# DG 28:3

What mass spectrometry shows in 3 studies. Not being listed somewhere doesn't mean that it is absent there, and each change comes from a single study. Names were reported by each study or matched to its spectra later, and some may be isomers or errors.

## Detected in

* blood plasma (Homo sapiens)	1 study
* blood plasma (Rattus norvegicus)	1 study
* colon (Rattus norvegicus)	1 study
* intestinal neoplasm (Rattus norvegicus)	1 study

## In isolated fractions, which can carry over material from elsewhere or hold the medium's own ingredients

* corpus luteum, lipid droplets (Bos taurus)	1 study